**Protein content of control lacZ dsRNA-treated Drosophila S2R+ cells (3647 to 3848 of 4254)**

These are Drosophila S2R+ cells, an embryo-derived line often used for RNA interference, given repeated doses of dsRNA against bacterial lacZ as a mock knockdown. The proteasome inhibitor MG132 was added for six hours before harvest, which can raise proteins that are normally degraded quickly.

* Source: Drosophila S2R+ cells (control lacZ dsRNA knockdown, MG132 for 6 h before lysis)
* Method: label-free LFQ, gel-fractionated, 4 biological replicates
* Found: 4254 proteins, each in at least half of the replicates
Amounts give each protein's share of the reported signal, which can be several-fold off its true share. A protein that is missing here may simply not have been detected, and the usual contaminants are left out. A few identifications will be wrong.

| symbol | protein name | abundance (ppm) |
| --- | --- | --- |
| PolE4 | DNA polymerase epsilon subunit 4 | 6.5 |
| Dredd | Caspase-8 | 6.5 |
| Kdm2 | JmjC domain-containing histone demethylation protein 1 | 6.5 |
| mRF1 | LD18447p | 6.4 |
| shg | DE-cadherin | 6.4 |
| Unc50 | Protein unc-50 homolog | 6.4 |
| Wwox | WW domain-containing oxidoreductase | 6.4 |
| Vps50 | FI23003p1 | 6.4 |
| asp | Protein abnormal spindle | 6.4 |
| Dmel\CG15739 | RE04130p | 6.4 |
| CG14903 | peptidyl-tRNA hydrolase | 6.4 |
| CenB1A | Centaurin beta 1A | 6.3 |
| ct | Homeobox protein cut | 6.3 |
| mRpS26 | Small ribosomal subunit protein mS26 | 6.3 |
| CG8602 | CG8602, isoform A | 6.3 |
| Tret1 | Trehalose transporter 1 | 6.2 |
| Ype | Protein yippee | 6.2 |
| park | E3 ubiquitin-protein ligase parkin | 6.2 |
| Rnb | LD33331p | 6.2 |
| ptr | CG2841, isoform A | 6.2 |
| cerv | Cervantes, isoform A | 6.2 |
| CG11138 | Protein interacting with Ttk69 and Sin3A, isoform E | 6.2 |
| Cks85A | Cyclin-dependent kinases regulatory subunit | 6.2 |
| Mt2 | Methyltransferase 2, isoform C | 6.2 |
| Dmel\CG15160 | FI24106p1 | 6.1 |
| Archease | Protein archease-like | 6.1 |
| CG9646-RA | CG9646, isoform A | 6.1 |
| mRpS34 | Mitochondrial ribosomal protein S34 | 6.1 |
| Tim8 | Mitochondrial import inner membrane translocase subunit Tim8 | 6 |
| PDZ-GEF | Dizzy isoform CII | 6 |
| Dmel\CG11178 | LD19061p | 6 |
| RhoGAP5A | Rho GTPase activating protein at 5A, isoform B | 6 |
| CG13658 | CHK kinase-like domain-containing protein | 6 |
| Dmel\CG33170 | IP15859p | 6 |
| Pex1 | Peroxisomal ATPase PEX1 | 6 |
| Ptp10D | Tyrosine-protein phosphatase 10D | 6 |
| CG3224 | Zinc finger protein 593 homolog | 6 |
| Fur2 | Furin-like protease 2 | 5.9 |
| Smn | Survival motor neuron protein | 5.9 |
| Q9VXA9 | RE04047p | 5.9 |
| mRpS10 | Small ribosomal subunit protein uS10m | 5.9 |
| Abcd1 | ATP-binding cassette sub-family D member 1 | 5.9 |
| CG4074 | CG4074, isoform A | 5.9 |
| HDAC4 | Histone deacetylase 4, isoform B | 5.9 |
| jigr1 | Jing interacting gene regulatory 1, isoform A | 5.9 |
| Dmel\CG4957 | Transcriptional regulatory protein | 5.9 |
| Dmel\CG15478 | SD03340p | 5.9 |
| p38c | Putative mitogen-activated protein kinase 14C | 5.9 |
| CG7137 | Ribosomal RNA-processing protein 8 | 5.9 |
| Glt | Glutactin | 5.8 |
| Cdc27 | Cell division cycle 27 ortholog, isoform A | 5.8 |
| CG2017 | CG2017, isoform B | 5.8 |
| CG13827 | Peroxin 11c, isoform B | 5.8 |
| Panx | Protein panoramix | 5.8 |
| Gyc76C | Receptor-type guanylate cyclase Gyc76C | 5.8 |
| lt | Vacuolar protein sorting-associated protein 41 homolog | 5.8 |
| tai | Taiman, isoform F | 5.8 |
| CG3907 | CG3907, isoform A | 5.7 |
| Wdr92 | IP21091p | 5.7 |
| mRpL55 | Large ribosomal subunit protein mL55 | 5.7 |
| CG4645 | Protein YIPF | 5.7 |
| MFS3 | Major facilitator superfamily transporter 3 | 5.7 |
| bigmax | Bigmax | 5.7 |
| l(2)34Fd | Nucleolar protein 10 | 5.7 |
| CG7457 | Tonsoku-like protein | 5.7 |
| Dmel\CG7239 | RE17389p | 5.7 |
| ema | Protein CLEC16A homolog | 5.7 |
| CG7974 | CG7974, isoform A | 5.7 |
| Dmel\CG17660 | GH17801p | 5.7 |
| path | Proton-coupled amino acid transporter-like protein pathetic | 5.7 |
| Cyp4e2 | Cytochrome P450 4e2 | 5.6 |
| CG30491;CG30495 | NADP-retinol dehydrogenase | 5.6 |
| dgt1 | Dim gamma-tubulin 1, isoform B | 5.6 |
| Dmel\CG3862 | RCC1-like domain-containing protein | 5.6 |
| CycH | Cyclin H | 5.6 |
| anon-WO0118547.376 | BUD13 homolog | 5.6 |
| MBD-like | Methyl-CpG binding domain protein-like, isoform B | 5.6 |
| CG4975 | CG4975, isoform C | 5.5 |
| mRpL15 | Large ribosomal subunit protein uL15m | 5.5 |
| mRRF2 | Ribosome-releasing factor 2, mitochondrial | 5.5 |
| PolZ2 | DNA polymerase zeta subunit 2 | 5.5 |
| slpr | Mitogen-activated protein kinase kinase kinase | 5.5 |
| CG5080 | CG5080, isoform A | 5.5 |
| ssp3 | Short spindle 3, isoform B | 5.5 |
| Snapin | SNAPIN protein homolog | 5.5 |
| CG4670 | Sulfhydryl oxidase | 5.4 |
| Arp6 | Actin-related protein 6 | 5.4 |
| Mvl | Protein Malvolio | 5.4 |
| Tmtc3 | Protein O-mannosyl-transferase Tmtc3 | 5.4 |
| CG3408 | CG3408, isoform B | 5.4 |
| Zfrp8 | Zinc finger protein RP-8, isoform A | 5.4 |
| Skp2 | Skp2, isoform A | 5.4 |
| Creld | RE58433p | 5.4 |
| Acsf2 | Medium-chain acyl-CoA ligase ACSF2, mitochondrial | 5.3 |
| CG3149 | Man(5)GlcNAc(2)-PP-dolichol translocation protein RFT1 | 5.3 |
| Lmpt | Limpet, isoform N | 5.3 |
| SLIRP2 | GEO11133p1 | 5.3 |
| Sk2 | sphingosine kinase | 5.3 |
| CG44249 | RRM domain-containing protein | 5.3 |
| Hcs | Holocarboxylase synthetase, isoform A | 5.3 |
| Wsck | Putative inactive tyrosine-protein kinase Wsck | 5.3 |
| ari-1 | E3 ubiquitin-protein ligase ariadne-1 | 5.3 |
| L |  | 5.3 |
| mRpS4 | U3 small nucleolar ribonucleoprotein protein IMP3 | 5.3 |
| mRpL11 | Large ribosomal subunit protein uL11m | 5.3 |
| CG2658 | CG2658, isoform A | 5.2 |
| CG10500 | RE05944p | 5.2 |
| CG3651-RA | CG3651, isoform B | 5.2 |
| CG16833 | Tubulin tyrosine ligase-like 4A, isoform K | 5.2 |
| Lipt2 | Putative lipoyltransferase 2, mitochondrial | 5.2 |
| CdGAPr | GTPase-activating protein CdGAPr | 5.2 |
| HP1c | Heterochromatin protein 1c | 5.2 |
| Ppcdc | Phosphopantothenoylcysteine decarboxylase | 5.1 |
| Fic | Protein adenylyltransferase Fic | 5.1 |
| IntS10 | Integrator complex subunit 10 | 5.1 |
| c550 | 9 kD basic protein | 5.1 |
| alc | Alicorn, isoform A | 5.1 |
| scramb1 | Phospholipid scramblase | 5.1 |
| CG12895 | Succinate dehydrogenase assembly factor 2-B, mitochondrial | 5.1 |
| mRpL14 | EG:BACH48C10.6 protein | 5.1 |
| Mettl9 | GH17155p | 5.1 |
| Cen | Centrocortin, isoform A | 5.1 |
| galla-1 | MIP18 family protein galla-1 | 5.1 |
| Dmel\CG18542 | LD18367p | 5 |
| or | Adaptor protein complex AP-3 small chain sigma3 | 5 |
| HP5 | Heterochromatin protein 5, isoform B | 5 |
| Trl | Transcription activator GAGA | 5 |
| CG5276 | CG5276 protein | 5 |
| CG6479-RB | CG6479, isoform C | 5 |
| CG5742 | CG5742, isoform A | 5 |
| su(w[a]) | Protein suppressor of white apricot | 5 |
| CG10341 | H/ACA ribonucleoprotein complex non-core subunit NAF1 | 5 |
| BcDNA:RH61042 | FI09328p | 5 |
| Usp1 | BcDNA.LD22910 | 5 |
| axo | Axotactin | 5 |
| comt | Vesicle-fusing ATPase 1 | 5 |
| msd1 | Augmin complex subunit msd1 | 5 |
| ECSIT | Evolutionarily conserved signaling intermediate in Toll pathway, mitochondrial | 5 |
| snRNP-U1-C | U1 small nuclear ribonucleoprotein C | 5 |
| CG4594 | CG4594, isoform A | 4.9 |
| MED7 | Mediator of RNA polymerase II transcription subunit 7 | 4.9 |
| Dmel\CG14543 | Pre-rRNA-processing protein TSR2 homolog | 4.9 |
| mt:ATPase6 | ATP synthase subunit a | 4.9 |
| Idgf3 | Chitinase-like protein Idgf3 | 4.9 |
| MICU1 | Calcium uptake protein 1 homolog, mitochondrial | 4.9 |
| mip40 | LD06557p | 4.9 |
| retm | Protein real-time | 4.9 |
| CHES-1-like | Checkpoint suppressor homologue, isoform C | 4.9 |
| E(Pc) | Enhancer of polycomb-like protein | 4.8 |
| fwd | Four wheel drive, isoform C | 4.8 |
| Dmel\CG3308 | Deoxyribonuclease TATDN1 | 4.8 |
| CG9422-RC | CG9422, isoform A | 4.8 |
| CG13770 | LD20162p | 4.8 |
| l(2)SH0834 | FI06463p | 4.8 |
| spoon | GM14014p | 4.8 |
| PlexA | Plexin A, isoform F | 4.7 |
| Pmi | Transmembrane protein 11 homolog, mitochondrial | 4.7 |
| Cyp310a1 | Probable cytochrome P450 310a1 | 4.7 |
| c12.1 | Protein CWC15 homolog | 4.7 |
| CG8785 | CG8785, isoform A | 4.7 |
| Mical | [F-actin]-monooxygenase Mical | 4.7 |
| Tsp42Ed | Tetraspanin | 4.7 |
| CG31800 | Uncharacterized protein | 4.7 |
| Fdx1 | Adrenodoxin-like protein 1, mitochondrial | 4.7 |
| dsd | Distracted, isoform B | 4.7 |
| Pdss2 | Decaprenyl diphosphate synthase subunit 2, isoform A | 4.6 |
| CG33331 | Phosphatidate cytidylyltransferase, mitochondrial | 4.6 |
| Diap2 | Death-associated inhibitor of apoptosis 2 | 4.6 |
| O-fut2 | GDP-fucose protein O-fucosyltransferase 2 | 4.6 |
| EMSY | BRCA2-interacting transcriptional repressor EMSY | 4.6 |
| CG2991 | CG2991, isoform A | 4.6 |
| Rap2l | small monomeric GTPase | 4.6 |
| Dab | Protein disabled | 4.6 |
| Seipin | Seipin | 4.6 |
| unc-5 | Netrin receptor unc-5 | 4.6 |
| CG9231 | UPF0389 protein CG9231 | 4.5 |
| nrm | Nurim homolog | 4.5 |
| CG5446 | CG5446, isoform B | 4.5 |
| CG33172 | tRNA (34-2'-O)-methyltransferase regulator WDR6 | 4.5 |
| msl-3 | Protein male-specific lethal-3 | 4.5 |
| JIL-1 | Chromosomal serine/threonine-protein kinase JIL-1 | 4.5 |
| Dmel\CG18004 | AT13868p | 4.5 |
| CG10803 | Uncharacterized protein, isoform B | 4.4 |
| mRpL44 | Mitochondrial ribosomal protein L44 | 4.4 |
| syndapin | LD44220p | 4.4 |
| Raf | Raf homolog serine/threonine-protein kinase Raf | 4.4 |
| Dmel\CG14411 | FI17948p1 | 4.3 |
| Csp | DnaJ homolog subfamily C member 5 homolog | 4.3 |
| CG10543 | Uncharacterized protein, isoform D | 4.3 |
| Dmel\CG3534 | Xylulose kinase | 4.3 |
| Hsp22 | Heat shock protein 22 | 4.3 |
| ytr | U4/U6.U5 small nuclear ribonucleoprotein 27 kDa protein | 4.3 |
| rtet | BcDNA.LD28419 | 4.3 |
| Mcr | LD23292p | 4.3 |
| Upf3 | FI21285p1 | 4.3 |
| CG1648 | CG1648, isoform A | 4.2 |
| Dmel\CG3342 | GH18625p | 4.2 |
| Itgbn | Integrin beta-nu | 4.2 |
| Wdr20 | WD repeat-containing protein 20 homolog | 4.2 |
| Eph | Eph receptor tyrosine kinase, isoform B | 4.2 |
| CG4953 | Probable trafficking protein particle complex subunit 13 homolog | 4.2 |
| Mtl | AT17867p | 4.2 |